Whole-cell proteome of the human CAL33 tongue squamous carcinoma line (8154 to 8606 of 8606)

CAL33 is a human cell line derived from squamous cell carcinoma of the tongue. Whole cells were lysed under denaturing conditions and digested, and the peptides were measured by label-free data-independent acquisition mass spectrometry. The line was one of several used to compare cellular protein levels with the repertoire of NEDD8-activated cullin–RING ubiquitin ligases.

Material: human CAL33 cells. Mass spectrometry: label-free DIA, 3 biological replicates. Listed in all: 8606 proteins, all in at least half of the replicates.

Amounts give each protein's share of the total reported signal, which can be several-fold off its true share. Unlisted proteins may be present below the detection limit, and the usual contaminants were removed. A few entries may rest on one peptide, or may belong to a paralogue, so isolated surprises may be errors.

Rank,Gene,Protein name,Share (ppm)
8154,VPS54,Vacuolar protein sorting-associated protein 54,1.5
8155,GNA14,Guanine nucleotide-binding protein subunit alpha-14,1.5
8156,CDKN2D,Cyclin-dependent kinase 4 inhibitor D,1.5
8157,DACH1,Dachshund homolog 1,1.5
8158,HPGDS,Hematopoietic prostaglandin D synthase,1.5
8159,LHFPL2,LHFPL tetraspan subfamily member 2 protein,1.5
8160,INA,Alpha-internexin,1.5
8161,FUT8,"Alpha-(1,6)-fucosyltransferase",1.5
8162,TRDMT1,tRNA (cytosine(38)-C(5))-methyltransferase,1.5
8163,PKN3,Serine/threonine-protein kinase N3,1.5
8164,TCTN3,Tectonic-3,1.5
8165,LPIN1,Phosphatidate phosphatase LPIN1,1.5
8166,PALM,Paralemmin-1,1.5
8167,TMEM131L,Transmembrane protein 131-like,1.5
8168,RFXAP,Regulatory factor X-associated protein,1.5
8169,UBE3D,E3 ubiquitin-protein ligase E3D,1.5
8170,GARRE1,Granule associated Rac and RHOG effector protein 1,1.5
8171,TTC31,Tetratricopeptide repeat protein 31,1.4
8172,PLCL1,Inactive phospholipase C-like protein 1,1.4
8173,ZBTB40,Zinc finger and BTB domain-containing protein 40,1.4
8174,C2CD3,C2 domain-containing protein 3,1.4
8175,PATZ1,"POZ-, AT hook-, and zinc finger-containing protein 1",1.4
8176,SRRD,SRR1-like protein,1.4
8177,ZNF410,Zinc finger protein 410,1.4
8178,ZNF691,Zinc finger protein 691,1.4
8179,CBY1,Protein chibby homolog 1,1.4
8180,KDM4C,Lysine-specific demethylase 4C,1.4
8181,PALB2,Partner and localizer of BRCA2,1.4
8182,FTL,Ferritin light chain,1.4
8183,SESN1,Sestrin-1,1.4
8184,RPGRIP1L,Protein fantom,1.4
8185,ZNF408,Zinc finger protein 408,1.4
8186,TMEM39A,Transmembrane protein 39A,1.4
8187,GBP4,Guanylate-binding protein 4,1.4
8188,PKIG,cAMP-dependent protein kinase inhibitor gamma,1.4
8189,TRAPPC14,Trafficking protein particle complex subunit 14,1.4
8190,ADGRG6,Adhesion G-protein coupled receptor G6,1.4
8191,PPP1R3F,Protein phosphatase 1 regulatory subunit 3F,1.4
8192,ACBD7,Acyl-CoA-binding domain-containing protein 7,1.4
8193,PAPPA2,Pappalysin-2,1.4
8194,SKA1,SKA complex subunit 1,1.4
8195,LPAR2,Lysophosphatidic acid receptor 2,1.4
8196,MNT,Max-binding protein MNT,1.4
8197,DCLRE1B,5' exonuclease Apollo,1.3
8198,SLC4A4,Electrogenic sodium bicarbonate cotransporter 1,1.3
8199,CHIA,Acidic mammalian chitinase,1.3
8200,PLEKHH3,Pleckstrin homology domain-containing family H member 3,1.3
8201,INSR,Insulin receptor,1.3
8202,PPT2,"HCG1999928, isoform CRA_a",1.3
8203,LSM11,U7 snRNA-associated Sm-like protein LSm11,1.3
8204,ANTXR1,Anthrax toxin receptor 1,1.3
8205,JRK,Jerky protein homolog,1.3
8206,GALNT6,Polypeptide N-acetylgalactosaminyltransferase 6,1.3
8207,ZNF639,Zinc finger protein 639,1.3
8208,ALPP/ALPG,"Alkaline phosphatase, placental type",1.3
8209,DTNA,Dystrobrevin alpha,1.3
8210,RESF1,Retroelement silencing factor 1,1.3
8211,RBL2,Retinoblastoma-like protein 2,1.3
8212,CRPPA,D-ribitol-5-phosphate cytidylyltransferase,1.3
8213,ETAA1,Ewing's tumor-associated antigen 1,1.3
8214,PRAME,Melanoma antigen preferentially expressed in tumors,1.3
8215,DHRS9,Dehydrogenase/reductase SDR family member 9,1.3
8216,SLC35B4,Nucleotide sugar transporter SLC35B4,1.3
8217,KBTBD6,Kelch repeat and BTB domain-containing protein 6,1.3
8218,ZNF200,Zinc finger protein 200,1.3
8219,HYI,Putative hydroxypyruvate isomerase,1.3
8220,LSM10,U7 snRNA-associated Sm-like protein LSm10,1.3
8221,E4F1,Transcription factor E4F1,1.3
8222,COQ10A/COQ10B,"Coenzyme Q-binding protein COQ10 homolog A, mitochondrial",1.3
8223,NR0B1,Nuclear receptor subfamily 0 group B member 1,1.3
8224,COL25A1,Collagen alpha-1(XXV) chain,1.3
8225,TSPAN31,Tetraspanin-31,1.3
8226,ULK1,Serine/threonine-protein kinase ULK1,1.2
8227,SMAD4,Mothers against decapentaplegic homolog 4,1.2
8228,RHOBTB3,Rho-related BTB domain-containing protein 3,1.2
8229,RNF123,E3 ubiquitin-protein ligase RNF123,1.2
8230,KPNA5,Importin subunit alpha-6,1.2
8231,CLEC11A,C-type lectin domain family 11 member A,1.2
8232,USP31,Ubiquitin carboxyl-terminal hydrolase 31,1.2
8233,SLX1B,Structure-specific endonuclease subunit SLX1,1.2
8234,SPRY4,Protein sprouty homolog 4,1.2
8235,DYNC2I1,Cytoplasmic dynein 2 intermediate chain 1,1.2
8236,MIS18BP1,Mis18-binding protein 1,1.2
8237,FGGY,FGGY carbohydrate kinase domain-containing protein,1.2
8238,SLC37A4,Glucose-6-phosphate exchanger SLC37A4,1.2
8239,RWDD2B,RWD domain-containing protein 2B,1.2
8240,DCUN1D3,DCN1-like protein 3,1.2
8241,CYGB,Cytoglobin,1.2
8242,RCHY1,RING finger and CHY zinc finger domain-containing protein 1,1.2
8243,PDE8A,"High affinity cAMP-specific and IBMX-insensitive 3',5'-cyclic phosphodiesterase 8A",1.2
8244,ZBED5,Zinc finger BED domain-containing protein 5,1.2
8245,RIN2,Ras and Rab interactor 2,1.2
8246,CYP1B1,Cytochrome P450 1B1,1.2
8247,ZFYVE1,Zinc finger FYVE domain-containing protein 1,1.2
8248,EEIG1,Early estrogen-induced gene 1 protein,1.2
8249,RAB39B,Ras-related protein Rab-39B,1.2
8250,BTBD9,BTB/POZ domain-containing protein 9,1.2
8251,CHST11,Carbohydrate sulfotransferase 11,1.2
8252,KLHL36,Kelch-like protein 36,1.2
8253,C16orf87,UPF0547 protein C16orf87,1.2
8254,CINP,Cyclin-dependent kinase 2-interacting protein,1.2
8255,C1orf226,Uncharacterized protein C1orf226,1.2
8256,TAFAZZIN,Tafazzin,1.2
8257,RADX,RPA-related protein RADX,1.2
8258,TTC21B,Tetratricopeptide repeat protein 21B,1.2
8259,CCDC138,Coiled-coil domain-containing protein 138,1.2
8260,FCHSD1,F-BAR and double SH3 domains protein 1,1.2
8261,KLK5,Kallikrein-5,1.2
8262,ARL5B,ADP-ribosylation factor-like protein 5B,1.2
8263,FAM193B,Protein FAM193B,1.2
8264,CASP8AP2,CASP8-associated protein 2,1.2
8265,IKZF1,DNA-binding protein Ikaros,1.2
8266,SEMA3C,Semaphorin-3C,1.2
8267,GSDMC,Gasdermin-C,1.2
8268,ETFRF1,Electron transfer flavoprotein regulatory factor 1,1.2
8269,SNRK,SNF-related serine/threonine-protein kinase,1.2
8270,DIPK1A,Divergent protein kinase domain 1A,1.2
8271,SLC25A20,Mitochondrial carnitine/acylcarnitine carrier protein,1.2
8272,TBC1D10C,Carabin,1.2
8273,GATA4,Transcription factor GATA-4,1.2
8274,IKZF5,Zinc finger protein Pegasus,1.1
8275,EPHX2,Bifunctional epoxide hydrolase 2,1.1
8276,ELOVL6,Very long chain fatty acid elongase 6,1.1
8277,PITPNC1,Cytoplasmic phosphatidylinositol transfer protein 1,1.1
8278,PEX10,Peroxisome biogenesis factor 10,1.1
8279,JAKMIP1,Janus kinase and microtubule-interacting protein 1,1.1
8280,TAF11,Transcription initiation factor TFIID subunit 11,1.1
8281,SLC29A3,Equilibrative nucleoside transporter 3,1.1
8282,LPIN2,Phosphatidate phosphatase LPIN2,1.1
8283,NLRP1,"NACHT, LRR and PYD domains-containing protein 1",1.1
8284,SAMSN1,SAM domain-containing protein SAMSN-1,1.1
8285,SLC25A25,Mitochondrial adenyl nucleotide antiporter SLC25A25,1.1
8286,AS3MT,Arsenite methyltransferase,1.1
8287,TMTC2,Protein O-mannosyl-transferase TMTC2,1.1
8288,ANKRD13B,Ankyrin repeat domain-containing protein 13B,1.1
8289,POC1A,POC1 centriolar protein homolog A,1.1
8290,AGPAT4,1-acyl-sn-glycerol-3-phosphate acyltransferase delta,1.1
8291,FNIP1,Folliculin-interacting protein 1,1.1
8292,CEP95,Centrosomal protein of 95 kDa,1.1
8293,C2CD2L,Phospholipid transfer protein C2CD2L,1.1
8294,TAB3,TGF-beta-activated kinase 1 and MAP3K7-binding protein 3,1.1
8295,RWDD2A,RWD domain-containing protein 2A,1.1
8296,CEP295,Centrosomal protein of 295 kDa,1.1
8297,KDM5D,Lysine-specific demethylase 5D,1.1
8298,KIF18A,Kinesin-like protein KIF18A,1.1
8299,TBC1D12,TBC1 domain family member 12,1.1
8300,SLC15A4,Solute carrier family 15 member 4,1.1
8301,C1orf21,Uncharacterized protein C1orf21,1.1
8302,MAPKAPK5,MAP kinase-activated protein kinase 5,1.1
8303,USP20,Ubiquitin carboxyl-terminal hydrolase 20,1.1
8304,SFRP1,Secreted frizzled-related protein 1,1.1
8305,LIX1L,LIX1-like protein,1.1
8306,HMX3,Homeobox protein HMX3,1.1
8307,ZSCAN25,Zinc finger and SCAN domain-containing protein 25,1.1
8308,UGGT2,UDP-glucose:glycoprotein glucosyltransferase 2,1.1
8309,IBTK,Inhibitor of Bruton tyrosine kinase,1.1
8310,NDST2,Bifunctional heparan sulfate N-deacetylase/N-sulfotransferase 2,1.1
8311,KCNN4,Intermediate conductance calcium-activated potassium channel protein 4,1.1
8312,VPS13D,Intermembrane lipid transfer protein VPS13D,1
8313,RFTN1,Raftlin,1
8314,ATP7B,Copper-transporting ATPase 2,1
8315,ENPP1,Ectonucleotide pyrophosphatase/phosphodiesterase family member 1,1
8316,RAB3A,Ras-related protein Rab-3A,1
8317,NRIP1,Nuclear receptor-interacting protein 1,1
8318,PDE5A,"cGMP-specific 3',5'-cyclic phosphodiesterase",1
8319,CCND3,G1/S-specific cyclin-D3,1
8320,TRMT44,Probable tRNA (uracil-O(2)-)-methyltransferase,1
8321,AMACR,Alpha-methylacyl-CoA racemase,1
8322,SLC35D1,Nucleotide sugar transporter SLC35D1,1
8323,DDX60L,Probable ATP-dependent RNA helicase DDX60-like,1
8324,ISL1,Insulin gene enhancer protein ISL-1,1
8325,ITK,Tyrosine-protein kinase ITK/TSK,1
8326,ATG4C,Cysteine protease ATG4C,1
8327,TCEA2,Transcription elongation factor A protein 2,1
8328,PIK3C2B,Phosphatidylinositol 4-phosphate 3-kinase C2 domain-containing subunit beta,1
8329,FARP1,"FERM, ARHGEF and pleckstrin domain-containing protein 1",0.99
8330,E2F7,Transcription factor E2F7,0.99
8331,CCPG1,Cell cycle progression protein 1,0.99
8332,ZNF865,Zinc finger protein 865,0.99
8333,TEAD2,Transcriptional enhancer factor TEF-4,0.98
8334,OSBPL5,Oxysterol-binding protein-related protein 5,0.97
8335,TNIP2,TNFAIP3-interacting protein 2,0.97
8336,KBTBD4,Kelch repeat and BTB domain-containing protein 4,0.97
8337,CSNK1G3,Casein kinase I isoform gamma-3,0.97
8338,BBS7,BBSome complex member BBS7,0.97
8339,OAS1,2'-5'-oligoadenylate synthase 1,0.96
8340,RNF130,E3 ubiquitin-protein ligase RNF130,0.96
8341,HMBOX1,Homeobox-containing protein 1,0.95
8342,UCHL1,Ubiquitin carboxyl-terminal hydrolase isozyme L1,0.95
8343,ROGDI,Protein rogdi homolog,0.94
8344,AEBP1,Adipocyte enhancer-binding protein 1,0.94
8345,VAV1,Proto-oncogene vav,0.94
8346,SLC27A1,Long-chain fatty acid transport protein 1,0.93
8347,TRIM37,E3 ubiquitin-protein ligase TRIM37,0.93
8348,BRWD3,Bromodomain and WD repeat-containing protein 3,0.93
8349,WEE1,Wee1-like protein kinase,0.93
8350,MLLT6,Protein AF-17,0.93
8351,RNF8,E3 ubiquitin-protein ligase RNF8,0.93
8352,GOLGA6L10,Golgin subfamily A member 6-like protein 10,0.92
8353,SKAP1,Src kinase-associated phosphoprotein 1,0.92
8354,SAMD4A,Protein Smaug homolog 1,0.92
8355,ZBTB17,Zinc finger and BTB domain-containing protein 17,0.92
8356,FMNL3,Formin-like protein 3,0.92
8357,CHMP4C,Charged multivesicular body protein 4c,0.91
8358,MAP4K2,Mitogen-activated protein kinase kinase kinase kinase 2,0.91
8359,CYLD,Ubiquitin carboxyl-terminal hydrolase CYLD,0.91
8360,ZKSCAN4/ZKSCAN3,Zinc finger protein with KRAB and SCAN domains 4,0.91
8361,PAG1,Phosphoprotein associated with glycosphingolipid-enriched microdomains 1,0.91
8362,CCNC,Cyclin-C,0.91
8363,SPEG,Striated muscle preferentially expressed protein kinase,0.9
8364,NAAA,N-acylethanolamine-hydrolyzing acid amidase,0.9
8365,SSBP2,Single-stranded DNA-binding protein 2,0.9
8366,UGCG,Ceramide glucosyltransferase,0.89
8367,FOXN3/FOXN2,Forkhead box protein N3,0.88
8368,MTHFD2L,"Bifunctional methylenetetrahydrofolate dehydrogenase/cyclohydrolase 2, mitochondrial",0.88
8369,MYO9A,Unconventional myosin-IXa,0.88
8370,DUSP10,Dual specificity protein phosphatase 10,0.88
8371,PPM1L,Protein phosphatase 1L,0.88
8372,STK16,Serine/threonine-protein kinase 16,0.88
8373,ENTPD4,Ectonucleoside triphosphate diphosphohydrolase 4,0.88
8374,ACER3,Alkaline ceramidase 3,0.88
8375,ACAP1,"Arf-GAP with coiled-coil, ANK repeat and PH domain-containing protein 1",0.87
8376,ARHGEF26,Rho guanine nucleotide exchange factor 26,0.87
8377,SPN,Leukosialin,0.87
8378,CEP120,Centrosomal protein of 120 kDa,0.87
8379,BRF2,Transcription factor IIIB 50 kDa subunit,0.87
8380,ASB9,Ankyrin repeat and SOCS box protein 9,0.86
8381,FUT1,"Galactoside alpha-(1,2)-fucosyltransferase 1",0.86
8382,ARHGAP9,Rho GTPase-activating protein 9,0.86
8383,EIF2AK1,Eukaryotic translation initiation factor 2-alpha kinase 1,0.86
8384,FUOM,Fucose mutarotase,0.86
8385,EFNA5,Ephrin-A5,0.86
8386,RNF111,E3 ubiquitin-protein ligase Arkadia,0.85
8387,PTPRU,Receptor-type tyrosine-protein phosphatase U,0.84
8388,FHIP1A,FHF complex subunit HOOK-interacting protein 1A,0.84
8389,CST7,Cystatin-F,0.84
8390,PTPRJ,Receptor-type tyrosine-protein phosphatase eta,0.84
8391,LEPROTL1,Leptin receptor overlapping transcript-like 1,0.83
8392,NUDT6,Nucleoside diphosphate-linked moiety X motif 6,0.83
8393,SUCO,SUN domain-containing ossification factor,0.83
8394,RIPK4,Receptor-interacting serine/threonine-protein kinase 4,0.83
8395,LHX1/LHX5,LIM/homeobox protein Lhx1,0.83
8396,CYP2U1,Cytochrome P450 2U1,0.82
8397,AMER1,APC membrane recruitment protein 1,0.82
8398,PLEKHA6,Pleckstrin homology domain-containing family A member 6,0.82
8399,ABCD4,Lysosomal cobalamin transporter ABCD4,0.82
8400,ZHX1-C8orf76/C8orf76,"Zinc fingers and homeoboxes protein 1, isoform 2",0.82
8401,FLI1,Friend leukemia integration 1 transcription factor,0.81
8402,THSD4,Thrombospondin type-1 domain-containing protein 4,0.81
8403,CDK18,Cyclin-dependent kinase 18,0.8
8404,SWI5,DNA repair protein SWI5 homolog,0.8
8405,SLA,Src-like-adapter,0.8
8406,LCORL,Ligand-dependent nuclear receptor corepressor-like protein,0.8
8407,SGO2,Shugoshin 2,0.8
8408,NCR3LG1,Natural cytotoxicity triggering receptor 3 ligand 1,0.8
8409,ANKIB1,Ankyrin repeat and IBR domain-containing protein 1,0.8
8410,APOBEC3G,DNA dC->dU-editing enzyme APOBEC-3G,0.79
8411,ACP6,Lysophosphatidic acid phosphatase type 6,0.79
8412,PITX2,Pituitary homeobox 2,0.79
8413,SELENOM,Selenoprotein M,0.79
8414,STK36,Serine/threonine-protein kinase 36,0.78
8415,KCTD7,BTB/POZ domain-containing protein KCTD7,0.78
8416,MPV17,Mitochondrial inner membrane protein Mpv17,0.78
8417,INTU,Protein inturned,0.77
8418,MON1A,Vacuolar fusion protein MON1 homolog A,0.77
8419,CPEB4,Cytoplasmic polyadenylation element-binding protein 4,0.77
8420,ZNF740,Zinc finger protein 740,0.77
8421,NEO1,Neogenin,0.77
8422,OSBP2,Oxysterol-binding protein 2,0.76
8423,RPS6KC1,Ribosomal protein S6 kinase delta-1,0.76
8424,TMEM101,Transmembrane protein 101,0.76
8425,PITPNM2,Membrane-associated phosphatidylinositol transfer protein 2,0.75
8426,ZNF516,Zinc finger protein 516,0.74
8427,PPP1R15B,Protein phosphatase 1 regulatory subunit 15B,0.73
8428,GCA,Grancalcin,0.73
8429,TTYH2,Protein tweety homolog 2,0.73
8430,PRR3,Proline-rich protein 3,0.72
8431,CNEP1R1,Nuclear envelope phosphatase-regulatory subunit 1,0.71
8432,FBXL3,F-box/LRR-repeat protein 3,0.71
8433,CEP83,Centrosomal protein of 83 kDa,0.71
8434,LIN52,Protein lin-52 homolog,0.71
8435,ZNF48,Zinc finger protein 48,0.71
8436,GIMAP6,GTPase IMAP family member 6,0.71
8437,DTX3,Probable E3 ubiquitin-protein ligase DTX3,0.7
8438,ADGRB3,Adhesion G protein-coupled receptor B3,0.7
8439,FGFR1,Fibroblast growth factor receptor 1,0.7
8440,KAZN,Kazrin,0.7
8441,CCDC8,Coiled-coil domain-containing protein 8,0.69
8442,PLXND1,Plexin-D1,0.69
8443,TRMT2B,tRNA (uracil-5-)-methyltransferase homolog B,0.69
8444,RWDD3,RWD domain-containing protein 3,0.68
8445,CENPW,Centromere protein W,0.68
8446,CD48,CD48 antigen,0.68
8447,DCLRE1A,DNA cross-link repair 1A protein,0.68
8448,PDE3A,"cGMP-inhibited 3',5'-cyclic phosphodiesterase 3A",0.68
8449,TUBD1,Tubulin delta chain,0.67
8450,FKBP7,Peptidyl-prolyl cis-trans isomerase FKBP7,0.67
8451,PCED1B,PC-esterase domain-containing protein 1B,0.67
8452,DALRD3,DALR anticodon-binding domain-containing protein 3,0.66
8453,MLX,Max-like protein X,0.66
8454,ICAM1,Intercellular adhesion molecule 1,0.66
8455,CERK,Ceramide kinase,0.66
8456,ALX4,Homeobox protein aristaless-like 4,0.65
8457,ZNF101,Zinc finger protein 101,0.65
8458,C1orf74,UPF0739 protein C1orf74,0.65
8459,ZNF823,Zinc finger protein 823,0.65
8460,PIK3CD,"Phosphatidylinositol 4,5-bisphosphate 3-kinase catalytic subunit delta isoform",0.65
8461,PALD1,Paladin,0.64
8462,PAK6,Serine/threonine-protein kinase PAK 6,0.64
8463,OGFOD2,2-oxoglutarate and iron-dependent oxygenase domain-containing protein 2,0.64
8464,STRA6,Receptor for retinol uptake STRA6,0.64
8465,FOXO3B,Forkhead box protein O3B,0.62
8466,GSTM3,Glutathione S-transferase Mu 3,0.61
8467,GRK5,G protein-coupled receptor kinase 5,0.61
8468,PCDHGA11,Protocadherin gamma-A11,0.61
8469,SAMD11,Sterile alpha motif domain-containing protein 11,0.61
8470,SIAE,Sialate O-acetylesterase,0.61
8471,TOMM6,Mitochondrial import receptor subunit TOM6 homolog,0.6
8472,PPIP5K1,Inositol hexakisphosphate and diphosphoinositol-pentakisphosphate kinase 1,0.6
8473,CCHCR1,Coiled-coil alpha-helical rod protein 1,0.6
8474,SMPD1,Sphingomyelin phosphodiesterase,0.59
8475,SMIM8,Small integral membrane protein 8,0.59
8476,ADCY7,Adenylate cyclase type 7,0.57
8477,PRKCE,Protein kinase C epsilon type,0.57
8478,TROAP,Tastin,0.57
8479,ZFHX3,Zinc finger homeobox protein 3,0.57
8480,ADGRF1,Adhesion G-protein coupled receptor F1,0.57
8481,TOP1MT,"DNA topoisomerase I, mitochondrial",0.57
8482,MIGA2,Mitoguardin 2,0.56
8483,ZGRF1,5'-3' DNA helicase ZGRF1,0.56
8484,TTLL5,Tubulin polyglutamylase TTLL5,0.56
8485,NAPB,Beta-soluble NSF attachment protein,0.56
8486,MFHAS1,Malignant fibrous histiocytoma-amplified sequence 1,0.55
8487,SH3BP5,SH3 domain-binding protein 5,0.55
8488,PAIP2B,Polyadenylate-binding protein-interacting protein 2B,0.55
8489,KDELR3,ER lumen protein-retaining receptor 3,0.54
8490,DEPDC1,DEP domain-containing protein 1A,0.54
8491,SELENON,Selenoprotein N,0.54
8492,UST,Uronyl 2-sulfotransferase,0.53
8493,MACIR,Macrophage immunometabolism regulator,0.53
8494,PRR36,Proline-rich protein 36,0.53
8495,CCDC82,Coiled-coil domain-containing protein 82,0.52
8496,FAHD2B,"Oxaloacetate tautomerase FAHD2B, mitochondrial",0.52
8497,FAM171A2,Protein FAM171A2,0.51
8498,PPP2R3C,Serine/threonine-protein phosphatase 2A regulatory subunit B'' subunit gamma,0.51
8499,PACRGL,PACRG-like protein,0.51
8500,CEP68,Centrosomal protein of 68 kDa,0.51
8501,IPMK,Inositol polyphosphate multikinase,0.5
8502,RTEL1,Regulator of telomere elongation helicase 1,0.5
8503,B3GNTL1,Queuosine-tRNA galactosyltransferase,0.48
8504,GDPD1,Lysophospholipase D GDPD1,0.48
8505,FZD3,Frizzled-3,0.47
8506,CCDC77,Coiled-coil domain-containing protein 77,0.47
8507,SLC25A39,Mitochondrial glutathione transporter SLC25A39,0.47
8508,SLC19A2,Thiamine transporter 1,0.46
8509,TUBE1,Tubulin epsilon chain,0.46
8510,HMGN5,High mobility group nucleosome-binding domain-containing protein 5,0.46
8511,AFMID,Kynurenine formamidase,0.46
8512,CFAP410,Cilia- and flagella-associated protein 410,0.45
8513,ZBTB44,Zinc finger and BTB domain-containing protein 44,0.45
8514,NPRL2,GATOR1 complex protein NPRL2,0.45
8515,DAB2,Disabled homolog 2,0.44
8516,ZNF688,Zinc finger protein 688,0.44
8517,ATP13A2,Polyamine-transporting ATPase 13A2,0.44
8518,NPL,N-acetylneuraminate lyase,0.44
8519,DUSP19,Dual specificity protein phosphatase 19,0.43
8520,ANGPTL4,Angiopoietin-related protein 4,0.43
8521,TRIM9,E3 ubiquitin-protein ligase TRIM9,0.42
8522,FITM2,Acyl-coenzyme A diphosphatase FITM2,0.42
8523,PCGF5,Polycomb group RING finger protein 5,0.42
8524,MBTD1,MBT domain-containing protein 1,0.41
8525,TRIM13,E3 ubiquitin-protein ligase TRIM13,0.4
8526,ZNF746/ZNF783/ZNF767P/…,Zinc finger protein 746,0.4
8527,ZBTB4,Zinc finger and BTB domain-containing protein 4,0.39
8528,TK2,"Thymidine kinase 2, mitochondrial",0.39
8529,DEPDC1B,DEP domain-containing protein 1B,0.39
8530,PIK3R5,Phosphoinositide 3-kinase regulatory subunit 5,0.39
8531,GLCCI1,Glucocorticoid-induced transcript 1 protein,0.38
8532,TMEM14A,Transmembrane protein 14A,0.38
8533,TMEM94,Transmembrane protein 94,0.35
8534,ALPK1,Alpha-protein kinase 1,0.35
8535,CCNI,Cyclin-I,0.35
8536,MYNN,Myoneurin,0.35
8537,KICS2,KICSTOR subunit 2,0.35
8538,CLK4,Dual specificity protein kinase CLK4,0.34
8539,ZSWIM9,Uncharacterized protein ZSWIM9,0.34
8540,SLC39A9,Zinc transporter ZIP9,0.34
8541,HR,Lysine-specific demethylase hairless,0.34
8542,C2CD2,C2 domain-containing protein 2,0.34
8543,OTUB2,Ubiquitin thioesterase OTUB2,0.34
8544,KDM6B,Lysine-specific demethylase 6B,0.33
8545,ENKD1,Enkurin domain-containing protein 1,0.33
8546,RPGR,X-linked retinitis pigmentosa GTPase regulator,0.33
8547,CD2,T-cell surface antigen CD2,0.33
8548,NAIF1,Nuclear apoptosis-inducing factor 1,0.32
8549,TRIM67,Tripartite motif-containing protein 67,0.32
8550,PRELID1,"PRELI domain-containing protein 1, mitochondrial",0.31
8551,DNAAF9,Dynein axonemal assembly factor 9,0.31
8552,TPST2,Protein-tyrosine sulfotransferase 2,0.3
8553,ZNF483,Zinc finger protein 483,0.3
8554,CRELD1,Protein disulfide isomerase CRELD1,0.3
8555,XAF1,XIAP-associated factor 1,0.29
8556,SEMA3D,Semaphorin-3D,0.29
8557,PIGM,"GPI alpha-1,4-mannosyltransferase I, catalytic subunit",0.29
8558,SLCO4A1,Solute carrier organic anion transporter family member 4A1,0.28
8559,TAF1B,TATA box-binding protein-associated factor RNA polymerase I subunit B,0.28
8560,SECISBP2L,Selenocysteine insertion sequence-binding protein 2-like,0.28
8561,ST3GAL2,"CMP-N-acetylneuraminate-beta-galactosamide-alpha-2,3-sialyltransferase 2",0.28
8562,SLC43A3,Equilibrative nucleobase transporter 1,0.28
8563,PDP2,"[Pyruvate dehydrogenase [acetyl-transferring]]-phosphatase 2, mitochondrial",0.27
8564,TMEM120B,Transmembrane protein 120B,0.26
8565,CREB5,Cyclic AMP-responsive element-binding protein 5,0.26
8566,MAN2B2,Epididymis-specific alpha-mannosidase,0.26
8567,CAPZA3,F-actin-capping protein subunit alpha-3,0.26
8568,MAGEA11,Melanoma-associated antigen 11,0.26
8569,ENOX2,Ecto-NOX disulfide-thiol exchanger 2,0.26
8570,TRIM23,E3 ubiquitin-protein ligase TRIM23,0.25
8571,BTBD6,BTB/POZ domain-containing protein 6,0.24
8572,ZNF703,Zinc finger protein 703,0.23
8573,MAST3,Microtubule-associated serine/threonine-protein kinase 3,0.23
8574,B9D1,B9 domain-containing protein 1,0.23
8575,GKAP1,G kinase-anchoring protein 1,0.22
8576,ARFGEF3,Brefeldin A-inhibited guanine nucleotide-exchange protein 3,0.21
8577,ZBED6,Zinc finger BED domain-containing protein 6,0.21
8578,METTL6,tRNA N(3)-cytidine methyltransferase METTL6,0.21
8579,PIP5K1C,Phosphatidylinositol 4-phosphate 5-kinase type-1 gamma,0.2
8580,HACE1,E3 ubiquitin-protein ligase HACE1,0.2
8581,A0A0J9YYD9,Tudor domain-containing protein,0.2
8582,PNMA8A,Paraneoplastic antigen-like protein 8A,0.2
8583,METTL25,Probable methyltransferase-like protein 25,0.19
8584,ZNF655,Zinc finger protein 655,0.19
8585,S100A3,Protein S100-A3,0.19
8586,BTD,Biotinidase,0.19
8587,ITPKB,Inositol-trisphosphate 3-kinase B,0.18
8588,TOGARAM1,TOG array regulator of axonemal microtubules protein 1,0.18
8589,HELQ,Helicase POLQ-like,0.18
8590,GAL,Galanin peptides,0.18
8591,FAT4,Protocadherin Fat 4,0.18
8592,SLC4A11,Solute carrier family 4 member 11,0.17
8593,ERN1,Serine/threonine-protein kinase/endoribonuclease IRE1,0.17
8594,G2E3,G2/M phase-specific E3 ubiquitin-protein ligase,0.16
8595,HERC3,Probable E3 ubiquitin-protein ligase HERC3,0.16
8596,RIC8B,Chaperone Ric-8B,0.16
8597,HID1,Protein HID1,0.13
8598,USP27X,Ubiquitin carboxyl-terminal hydrolase 27,0.13
8599,ZFYVE26,Zinc finger FYVE domain-containing protein 26,0.12
8600,FRMD5,FERM domain-containing protein 5,0.096
8601,TPST1,Protein-tyrosine sulfotransferase 1,0.092
8602,TFDP2,Transcription factor Dp-2,0.087
8603,MYL4,Myosin light chain 4,0.048
8604,ENDOV,Endonuclease V,0.026
8605,FKTN,Ribitol-5-phosphate transferase FKTN,0.017
8606,CLCA2,Calcium-activated chloride channel regulator 2,0.00041